## Arabidopsis thaliana CBS domain-containing protein CBSX3, mitochondrial (CBSX3)

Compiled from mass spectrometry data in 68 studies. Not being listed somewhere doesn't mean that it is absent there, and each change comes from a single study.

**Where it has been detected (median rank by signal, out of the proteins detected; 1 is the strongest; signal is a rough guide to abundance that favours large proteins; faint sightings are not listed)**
* cell suspension culture | rank 190 of 4800 (1 study)
* seedling | rank 560 of 3900 (20 studies, middle half 440 to 740)
* dry seed | rank 490 of 2800 (1 study)
* leaf | rank 670 of 2500 (15 studies, middle half 510 to 690)
* whole plant | rank 930 of 4600 (5 studies, 540 to 1100)
* root | rank 970 of 4800 (7 studies, 160 to 2900)
* leaf trichomes | rank 440 of 940 (1 study)
* cultured cells | rank 860 of 3500 (3 studies, 360 to 1000)
* seed | rank 550 of 1400 (3 studies, 250 to 610)
* shoot | rank 1000 of 4400 (5 studies, 670 to 2000)
* leaf epidermis (Arabidopsis thaliana with Fusarium graminearum) | rank 940 of 3600 (1 study)
* seedling (Arabidopsis thaliana with Actinacidiphila bryophytorum) | rank 780 of 2400 (1 study)
* rosette | rank 930 of 3100 (4 studies, 730 to 1600)
* seedling (Arabidopsis thaliana with Actinacidiphila cocklensis) | rank 830 of 2400 (1 study)
* mature pollen | rank 1100 of 3700 (1 study)
* leaf epidermis | rank 1300 of 3700 (1 study)

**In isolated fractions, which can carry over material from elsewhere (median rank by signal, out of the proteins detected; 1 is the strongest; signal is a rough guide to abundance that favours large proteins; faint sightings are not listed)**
* cell suspension culture, soluble fraction | rank 130 of 6000 (1 study)
* chloroplasts | rank 280 of 3700 (1 study)
* hypocotyl, cytosol | rank 430 of 2900 (1 study)
* leaf, thylakoid membranes | rank 310 of 1100 (1 study)
* cotyledon, soluble fraction | rank 400 of 1800 (1 study)
* seed, polysomes | rank 1600 of 6400 (1 study)
* seed, monosomes | rank 1600 of 5900 (1 study)

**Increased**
* dry seeds of Arabidopsis thaliana; YFP-AFP2 overexpression vs dwa1 dwa2 double mutant, both in dwa1 dwa2 background: 1.5× (n=3)
* 6-day-old Arabidopsis thaliana Col-0 seedlings; lincomycin vs untreated, in Col-0: 1.7× (n=3)
* 6-day-old Arabidopsis thaliana gun1-102 mutant seedlings; lincomycin vs untreated, in gun1-102 mutant: 1.8× (n=3)
* Arabidopsis thaliana Col-0 plants; carbon starvation vs control with carbon: 2.5× (n=4)
* Arabidopsis thaliana plants; carbon starvation vs control with carbon, in atg5 knockout: 1.9× (n=4)
* Arabidopsis thaliana plants; carbon starvation vs control with carbon, in atg7 knockout: 2.2× (n=4)
* Arabidopsis thaliana plants; carbon starvation vs control with carbon, in atg8 nine-gene mutant: 2.5× (n=4)

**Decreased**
* leaves of 5-week-old Arabidopsis thaliana Col-0 plants; 8 h high light vs normal light: 1.6× (n=4)

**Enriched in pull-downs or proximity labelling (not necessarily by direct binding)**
* streptavidin pull-downs of mitochondria from Arabidopsis thaliana root cell cultures; MTF BirA mitochondrial pull-down vs wild-type control pull-down: 2.4× (n=3)
* mRACE affinity purifications from Arabidopsis thaliana root cultures; mRACE pull-down of MTF-labelled mitochondria vs wild-type negative control, root cultures: 2.6× (n=3)
* anti-GFP pull-downs from three-week-old Arabidopsis thaliana plants; SWP73B-YFP pull-down vs YFP-only control: 2.3× (n=6)
* anti-GFP pull-downs from three-week-old Arabidopsis thaliana plants; SWI3D-YFP pull-down vs YFP-only control: 2.4× (n=3)